Title: Oryza sativa Os01g0214200 protein (Os01g0214200)

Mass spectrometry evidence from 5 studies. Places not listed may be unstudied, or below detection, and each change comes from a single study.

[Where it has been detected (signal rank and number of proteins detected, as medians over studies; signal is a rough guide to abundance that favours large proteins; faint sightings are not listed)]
seed [no. 1700 of 6000 (1 study)]
seedling [no. 1700 of 4200 (1 study)]
shoot (Oryza sativa with Rhizoctonia solani) [no. 2200 of 4300 (1 study)]
leaf [no. 3200 of 7800 (3 studies, 1200 to 4100)]
shoot [no. 2700 of 4300 (1 study)]